DHFR Dihydrofolate reductase, Chlorocebus sabaeus

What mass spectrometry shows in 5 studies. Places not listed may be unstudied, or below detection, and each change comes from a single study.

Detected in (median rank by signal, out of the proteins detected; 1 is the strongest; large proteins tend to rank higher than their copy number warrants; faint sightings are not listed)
• COS-7 cells — #130 of 7900 (1 study)
• Vero E6 cells (Chlorocebus sabaeus with Severe acute respiratory syndrome coronavirus 2) — #1900 of 4300 (4 studies, 570 to 2800)
• Vero E6 cells — #2400 of 6100 (1 study)